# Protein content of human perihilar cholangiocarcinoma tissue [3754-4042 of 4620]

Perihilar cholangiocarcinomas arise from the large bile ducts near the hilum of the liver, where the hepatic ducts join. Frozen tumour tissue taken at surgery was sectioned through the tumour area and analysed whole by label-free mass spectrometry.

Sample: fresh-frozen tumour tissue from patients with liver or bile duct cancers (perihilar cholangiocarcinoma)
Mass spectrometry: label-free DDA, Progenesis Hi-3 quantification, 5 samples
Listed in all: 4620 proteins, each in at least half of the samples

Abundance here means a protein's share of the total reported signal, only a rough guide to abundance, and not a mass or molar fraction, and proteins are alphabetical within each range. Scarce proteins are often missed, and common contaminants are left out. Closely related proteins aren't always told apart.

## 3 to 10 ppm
ABCA8 (ABC-type organic anion transporter ABCA8); ABCC6 (ATP-binding cassette sub-family C member 6); ABRAXAS2 (BRISC complex subunit Abraxas 2); ACP1 (Low molecular weight phosphotyrosine protein phosphatase); ADI1 (Acireductone dioxygenase); ADK (Adenosine kinase); ADSS2 (Adenylosuccinate synthetase isozyme 2); AMY1A (Alpha-amylase 1); ANKH (Mineralization regulator ANKH); AP3M2 (AP-3 complex subunit mu-2); ARFGAP3 (ADP-ribosylation factor GTPase-activating protein 3); ARFIP2 (Arfaptin-2); ARHGAP4 (Rho GTPase-activating protein 4); ARL2 (ADP-ribosylation factor-like protein 2); AS3MT (Arsenite methyltransferase); ATP11C (Phospholipid-transporting ATPase IG); BLTP2 (Bridge-like lipid transfer protein family member 2); BOK (Bcl-2-related ovarian killer protein); BOP1 (Ribosome biogenesis protein BOP1); BPIFB1 (BPI fold-containing family B member 1).
BYSL (Bystin); C2CD5 (C2 domain-containing protein 5); C6orf89 (Bombesin receptor-activated protein C6orf89); CASP8 (Caspase-8); CCNY (Cyclin-Y); CDK11B (Cyclin-dependent kinase 11B); CDKAL1 (Threonylcarbamoyladenosine tRNA methylthiotransferase); CES3 (Carboxylesterase 3); CGREF1 (Cell growth regulator with EF hand domain protein 1); CHPF (Chondroitin sulfate synthase 2); CLN8 (Protein CLN8); CLNS1A (Methylosome subunit pICln); CNOT9 (CCR4-NOT transcription complex subunit 9); CTRC (Chymotrypsin-C); CUL1 (Cullin-1); CUL5 (Cullin-5); CYP17A1 (Steroid 17-alpha-hydroxylase/17,20 lyase); DDX24 (ATP-dependent RNA helicase DDX24); DENND10P1 (Putative DENN domain-containing protein 10 B); DHRS2 (Dehydrogenase/reductase SDR family member 2, mitochondrial).
DHRS9 (Dehydrogenase/reductase SDR family member 9); DHX16 (Pre-mRNA-splicing factor ATP-dependent RNA helicase DHX16); DIAPH2 (Protein diaphanous homolog 2); EEFSEC (Selenocysteine-specific elongation factor); EHBP1L1 (EH domain-binding protein 1-like protein 1); EIF2B3 (Translation initiation factor eIF2B subunit gamma); ENTPD4 (Ectonucleoside triphosphate diphosphohydrolase 4); EPHB2 (Ephrin type-B receptor 2); EPX (Eosinophil peroxidase); ERBB3 (Receptor tyrosine-protein kinase erbB-3); EXOC5 (Exocyst complex component 5); FAM83H (Protein FAM83H); FCHO2 (F-BAR domain only protein 2); FRY (Protein furry homolog); GCG (Pro-glucagon); GCNT1 (Beta-1,3-galactosyl-O-glycosyl-glycoprotein beta-1,6-N-acetylglucosaminyltransferase); GDF15 (Growth/differentiation factor 15); GIGYF2 (GRB10-interacting GYF protein 2); GIT2 (ARF GTPase-activating protein GIT2); GOLGA3 (Golgin subfamily A member 3).
GOLGA4 (Golgin subfamily A member 4); GPAM (Glycerol-3-phosphate acyltransferase 1, mitochondrial); GPAT3 (Glycerol-3-phosphate acyltransferase 3); GRK2 (Beta-adrenergic receptor kinase 1); GRWD1 (Glutamate-rich WD repeat-containing protein 1); GSTM2 (Glutathione S-transferase Mu 2); GULP1 (PTB domain-containing engulfment adapter protein 1); HAAO (3-hydroxyanthranilate 3,4-dioxygenase); HABP2 (Factor VII-activating protease); HACL1 (2-hydroxyacyl-CoA lyase 1); HMGB2 (High mobility group protein B2); HMGN1 (Non-histone chromosomal protein HMG-14); HSD11B2 (11-beta-hydroxysteroid dehydrogenase type 2); HSPA13 (Heat shock 70 kDa protein 13); HYAL1 (Hyaluronidase-1); IDUA (Alpha-L-iduronidase); IGF1R (Insulin-like growth factor 1 receptor); IGF2BP3 (Insulin-like growth factor 2 mRNA-binding protein 3); IGFALS (Insulin-like growth factor-binding protein complex acid labile subunit); IGKV3-15 (Immunoglobulin kappa variable 3-15).
INTS11 (Integrator complex subunit 11); INTS15 (Integrator complex subunit 15); INTS4 (Integrator complex subunit 4); ISYNA1 (Inositol-3-phosphate synthase 1); ITCH (E3 ubiquitin-protein ligase Itchy homolog); JPT2 (Jupiter microtubule associated homolog 2); KDELR2 (ER lumen protein-retaining receptor 2); KHK (Ketohexokinase); KIF13B (Kinesin-like protein KIF13B); KPNA5 (Importin subunit alpha-6); KRTCAP3 (Keratinocyte-associated protein 3); L1CAM (Neural cell adhesion molecule L1); LGALS2 (Galectin-2); LIG3 (DNA ligase 3); LMOD1 (Leiomodin-1); MATN2 (Matrilin-2); MCM3 (DNA replication licensing factor MCM3); MMP12 (Macrophage metalloelastase); MMP19 (Matrix metalloproteinase-19); MSRA (Mitochondrial peptide methionine sulfoxide reductase).
MTA3 (Metastasis-associated protein MTA3); MTPAP (Poly(A) RNA polymerase, mitochondrial); MX2 (Interferon-induced GTP-binding protein Mx2); MYO5A (Unconventional myosin-Va); MYO9B (Unconventional myosin-IXb); NABP2 (SOSS complex subunit B1); NCKAP1L (Nck-associated protein 1-like); NCOA5 (Nuclear receptor coactivator 5); NELFB (Negative elongation factor B); NHSL3 (NHS-like protein 3); NMNAT1 (Nicotinamide/nicotinic acid mononucleotide adenylyltransferase 1); NOC3L (Nucleolar complex protein 3 homolog); NOL6 (Nucleolar protein 6); NOTCH3 (Neurogenic locus notch homolog protein 3); NSUN2 (RNA cytosine C(5)-methyltransferase NSUN2); NT5C (5'(3')-deoxyribonucleotidase, cytosolic type); NUP188 (Nucleoporin NUP188); OPTN (Optineurin); PACS1 (Phosphofurin acidic cluster sorting protein 1); PALM (Paralemmin-1).
PCYT2 (Ethanolamine-phosphate cytidylyltransferase); PEDS1 (Plasmanylethanolamine desaturase 1); PEX1 (Peroxisomal ATPase PEX1); PGS1 (CDP-diacylglycerol--glycerol-3-phosphate 3-phosphatidyltransferase, mitochondrial); PIK3AP1 (Phosphoinositide 3-kinase adapter protein 1); PITHD1 (PITH domain-containing protein 1); PKD2 (Polycystin-2); PLA2G12B (Group XIIB secretory phospholipase A2-like protein); PLAT (Tissue-type plasminogen activator); PLPP2 (Phospholipid phosphatase 2); PLPP6 (Polyisoprenoid diphosphate/phosphate phosphohydrolase PLPP6); PLXND1 (Plexin-D1); PNKD (Probable thioesterase PNKD); POF1B (Protein POF1B); POMGNT1 (Protein O-linked-mannose beta-1,2-N-acetylglucosaminyltransferase 1); PPP1R1B (Protein phosphatase 1 regulatory subunit 1B); PQBP1 (Polyglutamine-binding protein 1); PSAT1 (Phosphoserine aminotransferase); PTGR2 (Prostaglandin reductase 2); PTPN11 (Tyrosine-protein phosphatase non-receptor type 11).
PUM1 (Pumilio homolog 1); RAB11FIP5 (Rab11 family-interacting protein 5); RAPH1 (Ras-associated and pleckstrin homology domains-containing protein 1); RARRES1 (Retinoic acid receptor responder protein 1); RELCH (RAB11-binding protein RELCH); RHOF (Rho-related GTP-binding protein RhoF); SCAF8 (SR-related and CTD-associated factor 8); SDC2 (Syndecan-2); SEMA4B (Semaphorin-4B); SIRT2 (NAD-dependent protein deacetylase sirtuin-2); SKIC2 (Superkiller complex protein 2); SKIC3 (Superkiller complex protein 3); SLC22A1 (Solute carrier family 22 member 1); SLC2A10 (Solute carrier family 2, facilitated glucose transporter member 10); SLC38A10 (Solute carrier family 38 member 10); SLC43A3 (Equilibrative nucleobase transporter 1); SLC46A1 (Proton-coupled folate transporter); SLC4A7 (Sodium bicarbonate cotransporter 3); SMAP2 (Stromal membrane-associated protein 2); SMARCB1 (SWI/SNF-related matrix-associated actin-dependent regulator of chromatin subfamily B member 1).
SP100 (Nuclear autoantigen Sp-100); SPTA1 (Spectrin alpha chain, erythrocytic 1); SRM (Spermidine synthase); SRPK1 (SRSF protein kinase 1); ST6GALNAC1 (Alpha-N-acetylgalactosaminide alpha-2,6-sialyltransferase 1); STAT5A (Signal transducer and activator of transcription 5A); SUOX (Sulfite oxidase, mitochondrial); SYT1 (Synaptotagmin-1); TAF5 (Transcription initiation factor TFIID subunit 5); TECPR1 (Tectonin beta-propeller repeat-containing protein 1); TES (Testin); TFB1M (Dimethyladenosine transferase 1, mitochondrial); TIA1 (Cytotoxic granule associated RNA binding protein TIA1); TK2 (Thymidine kinase 2, mitochondrial); TMED3 (Transmembrane emp24 domain-containing protein 3); TMEM14A (Transmembrane protein 14A); TMEM186 (Transmembrane protein 186); TRIP6 (Thyroid receptor-interacting protein 6); TXLNA (Alpha-taxilin); UAP1 (UDP-N-acetylhexosamine pyrophosphorylase).
UBA2 (SUMO-activating enzyme subunit 2); UBA5 (Ubiquitin-like modifier-activating enzyme 5); UBTD1 (Ubiquitin domain-containing protein 1); UCHL3 (Ubiquitin carboxyl-terminal hydrolase isozyme L3); UGT8 (2-hydroxyacylsphingosine 1-beta-galactosyltransferase); UMPS (Uridine 5'-monophosphate synthase); UNC13D (Protein unc-13 homolog D); UNC93B1 (Protein unc-93 homolog B1); USP15 (Ubiquitin carboxyl-terminal hydrolase 15); VAV1 (Proto-oncogene vav); VPS51 (Vacuolar protein sorting-associated protein 51 homolog); WDR36 (WD repeat-containing protein 36); ZC3H18 (Zinc finger CCCH domain-containing protein 18); ZNF512 (Zinc finger protein 512).

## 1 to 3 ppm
A1CF (APOBEC1 complementation factor); AATF (Protein AATF); ABCF2 (ATP-binding cassette sub-family F member 2); ADGRE2 (Adhesion G protein-coupled receptor E2); AKAP13 (A-kinase anchor protein 13); AKAP8 (A-kinase anchor protein 8); ARMCX2 (Armadillo repeat-containing X-linked protein 2); B3GNT2 (N-acetyllactosaminide beta-1,3-N-acetylglucosaminyltransferase 2); BCCIP (BRCA2 and CDKN1A-interacting protein); BST1 (ADP-ribosyl cyclase/cyclic ADP-ribose hydrolase 2); BUD31 (Protein BUD31 homolog); C2CD2 (C2 domain-containing protein 2); CARMIL1 (F-actin-uncapping protein LRRC16A); CCDC80 (Coiled-coil domain-containing protein 80); CD207 (C-type lectin domain family 4 member K); CEBPZ (CCAAT/enhancer-binding protein zeta); CIAO2B (Cytosolic iron-sulfur assembly component 2B); COG4 (Conserved oligomeric Golgi complex subunit 4); COLEC11 (Collectin-11); CRNKL1 (Crooked neck-like protein 1); CSK (Tyrosine-protein kinase CSK); CTPS2 (CTP synthase 2); CYGB (Cytoglobin); CYP4V2 (Cytochrome P450 4V2); DLGAP4 (Disks large-associated protein 4); DPF2 (Zinc finger protein ubi-d4); ECHDC1 (Ethylmalonyl-CoA decarboxylase); FAM20A (Pseudokinase FAM20A); FAT1 (Protocadherin Fat 1).
FXN (Frataxin, mitochondrial); GSTT1 (Glutathione S-transferase theta-1); GXYLT1 (Glucoside xylosyltransferase 1); GYS1 (Glycogen [starch] synthase, muscle); HAT1 (Histone acetyltransferase type B catalytic subunit); HBS1L (HBS1-like protein); HEXIM1 (Protein HEXIM1); IFIT3 (Interferon-induced protein with tetratricopeptide repeats 3); IL6ST (Interleukin-6 receptor subunit beta); INTS5 (Integrator complex subunit 5); IPO4 (Importin-4); ISY1 (Pre-mRNA-splicing factor ISY1 homolog); LARP7 (La-related protein 7); LRRC15 (Leucine-rich repeat-containing protein 15); MAP4K4 (Mitogen-activated protein kinase kinase kinase kinase 4); MCM7 (DNA replication licensing factor MCM7); ME1 (NADP-dependent malic enzyme); MIOS (GATOR2 complex protein MIOS); MSH2 (DNA mismatch repair protein Msh2); NCS1 (Neuronal calcium sensor 1); NR2F2 (COUP transcription factor 2); NSUN4 (5-cytosine rRNA methyltransferase NSUN4); NTHL1 (Endonuclease III-like protein 1); NUCKS1 (Nuclear ubiquitous casein and cyclin-dependent kinase substrate 1); PALM3 (Paralemmin-3); PARP9 (Protein mono-ADP-ribosyltransferase PARP9); PES1 (Pescadillo homolog); PET117 (Protein PET117 homolog, mitochondrial); PEX3 (Peroxisomal biogenesis factor 3).
PEX6 (Peroxisomal ATPase PEX6); PHLDB1 (Pleckstrin homology-like domain family B member 1); PIK3R4 (Phosphoinositide 3-kinase regulatory subunit 4); PLRG1 (Pleiotropic regulator 1); PPP2R5D (Serine/threonine-protein phosphatase 2A 56 kDa regulatory subunit delta isoform); PSME4 (Proteasome activator complex subunit 4); PTPN9 (Tyrosine-protein phosphatase non-receptor type 9); PTX3 (Pentraxin-related protein PTX3); RNF2 (E3 ubiquitin-protein ligase RING2); RNF5 (E3 ubiquitin-protein ligase RNF5); RPF2 (Ribosome production factor 2 homolog); RPP30 (Ribonuclease P protein subunit p30); SARG (Specifically androgen-regulated gene protein); SCARA5 (Scavenger receptor class A member 5); SEPHS2 (Selenide, water dikinase 2); SH3PXD2B (SH3 and PX domain-containing protein 2B); SLC15A1 (Solute carrier family 15 member 1); SLC18B1 (MFS-type transporter SLC18B1); SLC25A35 (Solute carrier family 25 member 35); SLC26A1 (Sulfate anion transporter 1); SLC34A2 (Sodium-dependent phosphate transport protein 2B); SMAP (Small acidic protein); STK11IP (Serine/threonine-protein kinase 11-interacting protein); TACC1 (Transforming acidic coiled-coil-containing protein 1); TBL3 (Transducin beta-like protein 3); TMEM160 (Transmembrane protein 160); TMEM181 (Transmembrane protein 181); TRAF3IP3 (TRAF3-interacting JNK-activating modulator); TRAPPC5 (Trafficking protein particle complex subunit 5).
TSR1 (Pre-rRNA-processing protein TSR1 homolog); TUSC3 (Dolichyl-diphosphooligosaccharide--protein glycosyltransferase subunit TUSC3); UBE2J2 (Ubiquitin-conjugating enzyme E2 J2); VPS26C (Vacuolar protein sorting-associated protein 26C); VPS52 (Vacuolar protein sorting-associated protein 52 homolog); WBP11 (WW domain-binding protein 11); YLPM1 (YLP motif-containing protein 1); YTHDF2 (YTH domain-containing family protein 2).